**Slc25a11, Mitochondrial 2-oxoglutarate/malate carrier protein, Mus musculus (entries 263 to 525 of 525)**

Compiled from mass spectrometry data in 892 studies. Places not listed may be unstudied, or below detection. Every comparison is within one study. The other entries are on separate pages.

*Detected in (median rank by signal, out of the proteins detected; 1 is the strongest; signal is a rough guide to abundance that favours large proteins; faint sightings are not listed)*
- liver sinusoidal endothelial cells — #1700 of 6500 (1 study)
- Pfa1 cells — #1400 of 4100 (1 study)
- retinal progenitor cells — #1500 of 4700 (1 study)
- bone marrow pro/pre-B cells — #1400 of 4200 (1 study)
- iKras PDAC cells — #1500 of 5100 (1 study)
- Hoxb8-derived neutrophils — #1400 of 3900 (1 study)
- femur — #1700 of 6200 (1 study)
- embryonic stem cells — #1600 of 5000 (24 studies, middle half 1200 to 2000)
- skin fibroblasts — #1600 of 5400 (1 study)
- pancreatic cancer cells — #1900 of 7100 (1 study)
- pancreatic cancer organoids — #1600 of 5100 (1 study)
- B16-F10 cells — #1900 of 7400 (1 study)
- CT26 cells — #1100 of 2100 (1 study)
- Hepa 1-6 cells — #1800 of 6100 (2 studies, 1400 to 2200)
- aortic arch — #1000 of 1900 (2 studies, 860 to 1200)
- colon epithelial cells — #1600 of 4700 (5 studies, 340 to 4000)
- kidney cortex — #990 of 1800 (1 study)
- cortical neurons (Mus musculus with West Nile virus) — #1700 of 4800 (1 study)
- embryo head — #2100 of 7400 (1 study)
- lineage-negative bone marrow cells — #1500 of 4000 (1 study)
- lens fiber cells — #1200 of 2300 (1 study)
- midbrain — #1700 of 5100 (1 study)
- pluripotent stem cells — #2000 of 7000 (1 study)
- RIL-175 cells — #1100 of 1900 (1 study)
- preCFU-E bone marrow progenitors — #1700 of 4400 (1 study)
- lung tumor-derived cells — #1100 of 1800 (1 study)
- preMegE bone marrow progenitors — #1700 of 4200 (1 study)
- tail tendon — #1300 of 2300 (1 study)
- neural stem cells — #1700 of 4000 (3 studies, 1400 to 2000)
- Hoxb8-FL cells — #1400 of 2600 (1 study)
- saliva — #1400 of 2700 (1 study)
- cardiac endothelial cells — #1300 of 2100 (1 study)
- neocortex — #2100 of 5100 (1 study)
- fetal liver HSPCs — #1800 of 3800 (1 study)
- embryo — #2200 of 5400 (2 studies, 1600 to 2700)
- spermatogonia — #2300 of 5900 (2 studies, 2100 to 2500)
- reticulocytes — #1300 of 1900 (1 study)
- oocytes — #1900 of 3700 (3 studies, 1100 to 2000)
- testis — #2400 of 5900 (7 studies, 740 to 3600)
- MPC3 cells — #1600 of 2500 (1 study)
- blastocyst — #2100 of 4200 (3 studies, 1300 to 2200)
- mIMCD-3 cells — #2400 of 5100 (2 studies, 2000 to 2700)
- Pfa1 embryonic fibroblasts — #1900 of 2800 (1 study)
- Hoxb8 progenitor cells — #2600 of 4800 (1 study)
- CLU177 cells — #2400 of 4100 (1 study)
- full-grown oocytes — #2500 of 4200 (1 study)
- KP-1 cells — #2400 of 3600 (1 study)
- KPK cells — #2500 of 3700 (1 study)
- E0771 cells — #3300 of 6000 (1 study)
- kidney medullary cells — #2800 of 4200 (1 study)
- mini-oocytes — #3400 of 6000 (1 study)
- late 2-cell embryo — #3300 of 5200 (2 studies, 3200 to 3400)
- MII oocytes — #3300 of 5200 (2 studies, 3100 to 3500)
- late 1-cell embryo — #3400 of 5200 (2 studies, 3100 to 3700)
- ML-1 cells — #3900 of 7000 (1 study)
- bone marrow inflammatory monocytes — #3900 of 6700 (1 study)
- spermatocytes — #4100 of 7000 (1 study)
- MH22a cells — #4300 of 6300 (1 study)
- mammary xenograft tumor (Homo sapiens with Mus musculus) — #5400 of 8300 (1 study)

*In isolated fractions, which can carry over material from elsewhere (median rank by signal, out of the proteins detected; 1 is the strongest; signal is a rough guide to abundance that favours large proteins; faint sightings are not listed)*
- heart, membranes — #74 of 3800 (2 studies, 66 to 82)
- hippocampus, P2 membrane fraction — #65 of 2900 (1 study)
- retina, membranes — #69 of 2600 (2 studies, 46 to 92)
- hippocampus, autophagic vesicles — #58 of 1800 (1 study)
- heart, integral membranes — #48 of 1100 (1 study)
- heart, decellularized extracellular matrix — #95 of 2600 (1 study)
- brain, mitochondria — #96 of 2400 (3 studies, 19 to 160)
- spleen, integral membranes — #96 of 2200 (1 study)
- striatum, synaptic membranes — #120 of 2700 (2 studies, 98 to 130)
- prefrontal cortex, synaptic membranes — #130 of 3100 (1 study)
- retina photoreceptor segments, photoreceptor segments — #130 of 3000 (1 study)
- hippocampus, synaptosomes — #170 of 4800 (5 studies, 67 to 280)
- brown adipocytes, mitochondria — #140 of 3200 (1 study)
- skeletal muscle, soluble fraction — #140 of 3100 (1 study)
- skeletal muscle, integral membranes — #87 of 1100 (1 study)
- striatum, synaptosomes — #170 of 4300 (2 studies, 150 to 200)
- cerebral cortex, synaptosomes — #220 of 6400 (2 studies, 200 to 240)
- striatum, synaptic mitochondria — #93 of 1000 (1 study)
- cortical neuron soma, soma — #220 of 5800 (1 study)
- heart, mitochondria — #88 of 890 (15 studies, middle half 61 to 98)
- skeletal muscle, mitochondria — #74 of 580 (3 studies, 20 to 110)
- cerebral cortex, synaptic fraction — #130 of 1700 (1 study)
- kidney, integral membranes — #130 of 1700 (1 study)
- brain and spinal cord, myelin — #220 of 4400 (1 study)
- spinal cord, insoluble fraction — #210 of 3800 (1 study)
- synaptosomes — #170 of 2300 (2 studies, 150 to 180)
- urinary bladder, integral membranes — #150 of 1800 (1 study)
- gastrocnemius muscle, soluble fraction — #230 of 4300 (1 study)
- forebrain, integral membranes — #160 of 1900 (1 study)
- hippocampus, synaptic membranes — #200 of 2900 (1 study)
- bone marrow, membranes — #340 of 8500 (1 study)
- skeletal muscle, insoluble fraction — #170 of 1800 (1 study)
- lung, integral membranes — #190 of 2200 (1 study)
- striatum synaptosomes, synaptosomes — #210 of 2500 (1 study)
- brain, membranes — #260 of 3900 (3 studies, 120 to 370)
- kidney, mitochondria — #150 of 1100 (2 studies, 120 to 180)
- kidney, extracted fraction — #210 of 2300 (1 study)
- cerebellum, synaptic membranes — #250 of 3000 (1 study)
- splenic dendritic cells, intracellular compartment — #180 of 1500 (1 study)
- brain, myelin — #200 of 1600 (1 study)
- C2C12 cells, nucleus — #370 of 5800 (1 study)
- intestine, integral membranes — #220 of 1900 (1 study)
- brown adipose tissue, mitochondria — #170 of 1100 (7 studies, 150 to 210)
- skeletal muscle, myofibrillar fraction — #170 of 1100 (1 study)
- cortical neuron neurites, neurites — #360 of 4500 (1 study)
- intestinal organoids, mitochondria — #290 of 2700 (1 study)
- cerebral cortex, synaptoneurosomes — #470 of 5500 (2 studies, 320 to 620)
- kidney tubular epithelial cells, mitochondria — #240 of 1400 (1 study)
- brain, synaptic vesicles — #380 of 3100 (1 study)
- hippocampus, FACS-sorted mossy fiber synaptosomes — #340 of 2400 (1 study)
- liver, cytoplasm — #570 of 6600 (1 study)
- liver, mitochondria — #310 of 1900 (6 studies, 170 to 570)
- frontal cortex, synaptosomes — #410 of 3000 (1 study)
- splenic dendritic cells, plasma membrane — #280 of 1400 (1 study)
- neocortex, polysomes — #340 of 2000 (1 study)
- brain, synaptoneurosomes — #510 of 4300 (1 study)
- primary hepatocytes, insoluble fraction — #370 of 2200 (1 study)
- small intestinal epithelial cells, membranes — #650 of 6400 (1 study)
- striatum, crude synaptosomes — #240 of 830 (1 study)
- sciatic nerve, myelin — #270 of 1000 (1 study)
- cerebellar neurons, axons — #290 of 1100 (1 study)
- heart left ventricle, soluble fraction — #560 of 3800 (1 study)
- hepatic stellate cells, membranes — #570 of 3900 (1 study)
- inferior colliculus, synaptosome-enriched P2 fraction — #650 of 4700 (1 study)
- liver, membranes — #590 of 3500 (1 study)
- tail tendon, soluble fraction — #510 of 2600 (1 study)
- cerebral cortex, cytosol — #980 of 8200 (1 study)
- GT1-7 cells, mitochondria — #640 of 3400 (1 study)
- GT1-7 cells, light organelle pellet — #680 of 3500 (1 study)
- brain, extracellular vesicles — #720 of 3700 (1 study)
- embryonic stem cells, nucleus — #960 of 6700 (1 study)
- pancreas, soluble fraction — #750 of 4000 (1 study)
- induced regulatory T cells, cell surface — #590 of 2400 (1 study)
- brain, synaptosomes — #530 of 1800 (1 study)
- retina outer nuclear layer, outer nuclear layer — #790 of 3200 (1 study)
- kidney, nuclear extract — #1200 of 7200 (1 study)
- embryonic fibroblasts, membranes — #920 of 3700 (1 study)
- gonadal white adipocytes, culture medium — #1500 of 6900 (1 study)
- liver, nuclear extract — #1400 of 6500 (1 study)
- brain microvessels, microvascular fragments — #2100 of 9100 (1 study)
- C2C12 cells, cytoplasm — #1900 of 6900 (1 study)
- lung, nuclear extract — #2100 of 7400 (1 study)

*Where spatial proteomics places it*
- mitochondrion — cortical neurons, liver, E14TG2a cells, RAW264.7 cells

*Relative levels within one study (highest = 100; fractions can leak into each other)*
- heart mitochondria 100, kidney mitochondria 27, brown adipose tissue mitochondria 21, liver mitochondria 15
- right ventricle 100, left atrium 48, right atrium 44, left ventricle 32
- brain 100, kidney 82, liver 45
- kidney 100, lung 21, spleen 11, thymus 5
- blastocyst 100, morula 66, 8-cell embryo 59, 4-cell embryo 48, down to MII oocytes 45
- cultured microglia 100, microglia 84, BV-2 cells 38
- brain 100, kidney 92, liver 48
- heart 100, brain 37, skeletal muscle 29, stomach 13, down to small intestine 2
- dorsal spinal cord 100, dorsal root ganglion 24, paw skin 20, sciatic nerve 12
- fractions of neural stem cells: whole 100, nucleus 45, cytosol 37
- fractions of 4T1 cells: 2800 g pellet 100, motile vesicles 95, blebbisomes 85, large extracellular vesicles 18, down to small extracellular vesicles 1

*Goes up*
- Myc knockout vs control — splenic follicular B cells from mice, sorted and activated in culture with anti-IgM and IL-4 for 24 h — 1.6x (n=3)
- rapamycin vs no rapamycin, both with anti-IgM + anti-CD40 + IL-4 — primary B cells from mouse lymph nodes, activated in culture — 1.7x (n=3)
- MYCi361 vs untreated, both activated — primary B cells from mouse lymph nodes — 1.7x (n=3)
- blastocyst vs full-grown oocyte — blastocysts from C57BL/6J female x PWK/PhJ male mice, cultured in vitro from 8-cell embryos vs full-grown oocytes of C57BL/6J female mice — 3.7x (n=2)
- mTOR inhibitor (5 days) vs normal E4.5 — single pre-implantation mouse embryos — 2.1x (n=4)
- Compound 27 Elovl1 inhibitor (7 days) vs vehicle — membrane fraction of bone marrow cells from INR leukemic mice co-cultured with bone marrow endothelial cells — 1.8x (n=3)
- 4 weeks vs 1 week of age — brain of C57BL/6J mice — 2.8x (n=9)
- Zbed6 knockout vs wild type — C2C12 mouse myoblast cells — 1.8x
- CYLD-deficient vs wild-type, day 3 of reprogramming — mouse embryonic fibroblasts and early iPSC colonies during reprogramming with Yamanaka factors — 2x (n=3)
- COX10 knockout vs wild type — gastrocnemius muscle of adult male mice — 1.8x (n=3)
- day 4 neutrophils vs day 0 progenitors, control cells — neutrophils differentiated from mouse Hoxb8 cells for 4 days vs mouse Hoxb8 cell-derived progenitors, before differentiation — 2.8x (n=3)
- differentiated enterocyte-like state (Wnt inhibition with IWP-2) vs crypt-like state (Wnt stimulation with CHIR99021) — mini-gut organoids grown from mouse Lgr5+ intestinal stem cells in Matrigel — 1.6x (n=3)
- differentiated (Wnt inhibition, IWP-2) vs crypt-like (Wnt stimulation, CHIR99021) — mini-gut organoids grown in Matrigel from mouse Lgr5+ intestinal stem cells — 1.6x (n=3)
- 4 weeks vs 1 week of age — kidney of C57BL/6J mice — 2.3x (n=10)
- NPLC0393 vs no NPLC0393, both with CCl4 — liver of male C57BL/6 mice — 1.5x (n=3)
- IMT vs vehicle, both on a chow diet — ultrapure mitochondria isolated from liver of adult male C57BL/6N mice on a chow diet — 1.6x (n=3)
- IMT vs vehicle, both on a high-fat diet — ultrapure mitochondria isolated from liver of adult male C57BL/6N mice on a high-fat diet — 1.6x (n=3)
- E15.5 vs E14 — neocortex lysate of CD-1 mice — 1.5x (n=3)
- 24 h 2D culture of primary hepatocytes vs whole liver — primary hepatocytes isolated from liver of adult male C57BL/6NTac mice and 2D-cultured vs liver of adult male C57BL/6NTac mice — 4.8x (n=8)
- ERK inhibitor (24 h) vs DMSO — primary myoblasts isolated from mouse gastrocnemius muscle and expanded in culture — 1.5x (n=3)
- LPS (24 h) vs untreated — mouse RAW 264.7 macrophage cells — 2.2x (n=3)
- zygotene vs leptotene spermatocytes — sorted male germ cells from mouse testis — 2.2x (n=3)
- 4 weeks vs 1 week of age — spleen of C57BL/6J mice — 1.9x (n=10)
- cold (5 °C) vs thermoneutral (30 °C), 3 weeks — subcutaneous white adipose tissue of male C57BL/6J mice — 2.1x (n=5)
- human aromatase overexpression (AROM+) vs wild type — testis of 11-month-old male mice — 2.7x (n=3)
- Mov10l1 conditional knockout vs littermate control — testes of adult mice — 1.9x (n=5)
- NHWD870 (4 mg/kg, 3 weeks) vs untreated — testis of six-week-old male C57 mice — 1.4x (n=3)

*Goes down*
- LPS + IL-4 stimulation vs naive — primary B cells from mouse lymph nodes, activated in culture — 1.8x (n=3)
- activated vs naive — primary B cells from mouse lymph nodes — 2.5x (n=3)
- LPS and IL-4 (24 h) vs naive — CD19+ B cells sorted from lymph nodes of adult C57BL/6 mice — 1.7x (n=3)
- TLR9 ligand added vs none, in wild-type B cells stimulated with anti-IgM and anti-CD40 — splenic CD23+ B cells from mice, purified and stimulated in vitro — 1.3x (n=4)
- TLR9 ligand added vs none, in Rock1 knockout B cells stimulated with anti-IgM and anti-CD40 — splenic CD23+ B cells from mice, purified and stimulated in vitro — 1.4x (n=4)
- anti-CD40 + IL-4 (40 h) vs naive — B cells purified from lymph nodes of adult C57BL/6 mice — 2.4x (n=3)
- anti-IgM (40 h) vs naive — B cells purified from lymph nodes of adult C57BL/6 mice — 2.4x (n=3)
- anti-IgM + anti-CD40 (40 h) vs naive — B cells purified from lymph nodes of adult C57BL/6 mice — 2.7x (n=3)
- anti-IgM + anti-CD40 + IL-4 (40 h) vs naive — B cells purified from lymph nodes of adult C57BL/6 mice — 3.2x (n=3)
- anti-IgM + IL-4 (40 h) vs naive — B cells purified from lymph nodes of adult C57BL/6 mice — 3.4x (n=3)
- Fa2h knockout vs wild type, at 13 months of age — myelin purified from brains of mice — 1.4x (n=3)
- CD3/CD28 stimulation for 48 h vs not stimulated, Foxk1 knockout — CD8+ T cells from wild-type mice — 2.9x (n=4)
- DSS colitis day 10 vs healthy — decellularized extracellular matrix of colon from mice — 2.6x (n=5)
- wild-type C. rodentium-attached cells (6 dpi) vs uninfected — EpCAM+ colonic epithelial cells sorted from distal colon of C57BL/6 mice — 2x (n=3)
- CRM12 C. rodentium-attached cells (6 dpi) vs uninfected — EpCAM+ colonic epithelial cells sorted from distal colon of C57BL/6 mice — 1.7x (n=3)
- Usp30 knockout vs wild type, IL-2 maintained — in vitro activated cytotoxic T lymphocytes from mouse, maintained in IL-2 — 3.6x (n=4)
- Usp30 knockout vs wild type, both restimulated with anti-CD3 for 4.5 h — in vitro activated cytotoxic T lymphocytes from mouse, maintained in IL-2 — 3x (n=4)
- Usp30 knockout vs wild type, both restimulated with anti-CD3 for 4.5 h plus cycloheximide — in vitro activated cytotoxic T lymphocytes from mouse, maintained in IL-2 — 3.4x (n=4)
- Bud23 knockout (Mck-Cre) vs Cre-negative littermate control — hearts of 26-day-old Bud23 fl/fl mice — 1.7x (n=3)
- heterozygous Chchd10 mutant knock-in vs wild type — heart tissue of mice — 3.4x (n=4)
- Barth syndrome model vs wild type, both given solvent — heart tissue of mice — 2.1x (n=3)
- AAV wild-type Rbm20 vs PBS, in wild-type mice — hearts of mice — 1.4x (n=4)
- Rbm20 P635L knock-in vs wild type — NP-40 soluble fraction of left ventricles of 14-17 week old mice — 1.4x (n=6)
- Rbm20 R636Q knock-in vs wild type — NP-40 soluble fraction of left ventricles of 14-17 week old mice — 1.6x (n=6)
- wild-type Citrobacter rodentium infection vs uninfected — intestinal epithelial cells isolated from the colon of mice — 1.3x (n=2)
- unilateral ureteral obstruction vs sham operation — kidney of adult mice — 3.2x (n=5)
- postnatal day 30 vs postnatal day 1, wild type — whole lenses of postnatal day 30 C57BL/6J mice vs whole lenses of postnatal day 1 C57BL/6J mice — 1.6x (n=3)
- SEKI melanoma xenograft cachexia vs tumour-free controls, females — liver of BALB/c nude mice — 1.4x (n=2)
- hepatocyte Tsc1 knockout with RagA GTP vs wild type — livers of adult female mice after 24 h fasting — 1.4x (n=4)
- hepatocyte-specific Atg7 knockout vs control — cytoplasmic fraction of livers from 3-month-old C57BL/6 mice — 1.7x
- hepatocyte Atg7 knockout with p62 S351A vs control — cytoplasmic fraction of livers from 3-month-old C57BL/6 mice — 1.7x
- 4F mini-oocytes (day 21) vs in vivo fully grown oocytes — oocyte-like cells (mini-oocytes) induced in culture from mouse embryonic stem cells vs fully grown oocytes collected from ovaries of mice — 1.6x (n=3)
- 24 h activation with anti-CD3/CD28 vs resting, young mice — naive CD4+ T cells purified from spleens of mice — 1.9x (n=3)
- postnatal day 5 vs day 2 — oocytes isolated from mouse ovaries — 2.1x (n=6)
- Pkp2 conditional knockout vs control — right ventricle of mice — 1.7x (n=5)
- chronic hypoxia vs standard chow diet (normoxia) — right ventricle of adult mice — 1.5x (n=4)
- activated (CD11a-positive) vs control (CD11a-negative) CD4+ T cells, in wild-type mice — flow-sorted splenic CD4+ T cells from Plasmodium chabaudi-infected mice at day 6 of infection — 1.6x (n=3)
- activated (CD11a-positive) vs control (CD11a-negative) CD4+ T cells, in P2rx7 knockout mice — flow-sorted splenic CD4+ T cells from Plasmodium chabaudi-infected mice at day 6 of infection — 1.9x (n=3)

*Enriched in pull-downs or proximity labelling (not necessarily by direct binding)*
- astrocyte TurboID endfoot pull-down vs tdTomato control pull-down, both PBS-injected — streptavidin pull-downs of biotinylated proteins from isolated cortical blood vessels of adult mice with astrocyte-specific AAV expression — 2.5x (n=3)
- astrocyte TurboID endfoot pull-down vs tdTomato control pull-down, both LPS-injected — streptavidin pull-downs of biotinylated proteins from isolated cortical blood vessels of adult mice with astrocyte-specific AAV expression — 2.9x (n=3)
- Twinkle-K320E-APEX2 vs empty vector — APEX2 proximity-labelling streptavidin pull-downs from mouse C2C12 myoblasts — 4.7x (n=3)
- VGLL3-Flag pull-down vs empty vector control, differentiated myotubes — anti-FLAG pull-downs from mouse C2C12 myotubes differentiated for 72 h and transduced with retrovirus — 4.6x (n=3)
- Caveolin3 pull-down vs IgG control — anti-Caveolin3 pull-downs from mouse cardiomyocyte cell culture vs anti-IgG pull-downs from mouse cardiomyocyte cell culture — 3.4x (n=6)
- PI(4,5)P2 beads vs control beads — PIP-bead pull-downs from mouse CD4+ T cells — quantified only in PI(4,5)P2 (n=2)
- ATG7(2) pull-down vs empty vector pull-down — anti-FLAG pull-downs from Atg7 knockout mouse embryonic fibroblasts — 3.5x (n=3)
- HA ribosome pull-down vs control without HA, sham surgery — TRAP eluates from hearts of RiboTag mice — 2.5x (n=4)
- PSD95-FLAG pull-down vs no-FLAG control — anti-FLAG pull-downs from hippocampus of P150 mice — 140x (n=3)
- photocatalyst CAT-S labeling vs no-catalyst control — streptavidin pull-downs of mitochondrial proximity-labeled proteins from dissociated kidney cells of healthy C57BL/6 mice — 3.4x (n=3)
- RHOT1/RHOT2 pull-down vs GFP alone — anti-His pull-downs of His-RHOT1 and His-RHOT2 from mouse left ventricle lysate vs anti-His pull-downs of His-GFP from mouse left ventricle lysate — 2.5x (n=3)
- BMAL1 pull-down vs IgG control, with benzonase — benzonase-treated chromatin immunoprecipitates from formaldehyde-crosslinked liver of C57BL/6N mice — 3.5x (n=4)
- inceptor antibody IP vs isotype control IP — anti-inceptor immunoprecipitates from testis of adult wild-type mice vs anti-IgG isotype control immunoprecipitates from testis of adult wild-type mice — 8.9x (n=6)

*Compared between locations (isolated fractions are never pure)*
- big EVs vs small EVs — Mus musculus 4T1 cells — quantified only in big EVs (n=3)
- MoVes vs small EVs — extracellular vesicles from mouse 4T1 breast cancer cells — 100x higher (n=3)
- MoVes vs large EVs — extracellular vesicles from mouse 4T1 breast cancer cells — 4.5x higher (n=3)
- MDVs vs parental mitochondria, PINK1 wild-type — Mus musculus brain — 3.9x lower (n=3)
- MDVs vs parental mitochondria, PINK1 knockout — Mus musculus brain — 2.7x lower (n=3)
- isolated brain endothelial cells vs full brain tissue — Mus musculus — 2.5x lower (n=4)
- GFP-positive interneurons vs GFP-negative cells, both from sham mice — Mus musculus — 1.8x lower (n=6)
- cTECs vs mTECs — Mus musculus — 1.3x lower (n=3)
- dorsal spinal cord vs dorsal root ganglia — Mus musculus — 4.1x higher (n=6)
- RFP-positive vs reporter-negative cells — FACS-sorted cells from mouse embryonic stem cell-derived gastruloids — 1.6x higher (n=3)
- heart vs brown adipose tissue — Mus musculus mitochondria — 4.9x higher (n=5)
- kidney vs liver, ZT10 — Mus musculus nuclear extract — 3x higher (n=3)
- left atrium vs left ventricle — heart tissue of mice — 1.5x higher (n=3)
- liver vs heart — Mus musculus mitochondria — 5.9x lower (n=5)
- liver vs kidney — Mus musculus — 1.4x lower (n=4)
- liver vs brain — Mus musculus — 2.2x lower (n=2)
- liver vs brain — Mus musculus — 2.1x lower (n=2)
- lung vs kidney — Mus musculus — 5.2x lower (n=3)
- lung vs liver — Mus musculus membranes — 1.5x higher (n=3)
- lung vs liver, ZT7 — Mus musculus nuclear extract — 3.5x lower (n=3)
- mesangial cells vs endothelial cells — Mus musculus — 1.6x higher (n=5)
- nucleus vs whole cell input — mouse neural stem cells — 2.2x lower (n=4)
- sorted mast cells vs total peritoneal exudate cells — Mus musculus — 3.1x higher (n=6)
- outer nuclear layer vs photoreceptor segments, in control mice — Mus musculus — 9.5x lower (n=6)
- right atrium vs right ventricle — heart tissue of mice — 2x lower (n=3)
- epithelial cell-enriched fraction vs whole jejunum tissue — Mus musculus — 1.5x higher (n=9)
- TIS vs parental cell lysate — Mus musculus T-cell blasts — 6.1x lower (n=3)
- exosomes vs parental cell lysate — Mus musculus T-cell blasts — 90x lower (n=3)
- TIS vs parental cell lysate — Mus musculus T-cell blasts — 9x lower (n=3)
- exosomes vs parental cell lysate — Mus musculus T-cell blasts — 14x lower (n=3)
- thymus vs spleen — Mus musculus — 2.8x lower (n=3)

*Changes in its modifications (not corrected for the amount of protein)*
- S6 phosphorylation (Q9CR62): quizartinib (24 h) vs untreated — mouse Ba/F3 cells expressing FLT3-ITD with the insertion in the juxtamembrane domain — 2.6x higher (n=4)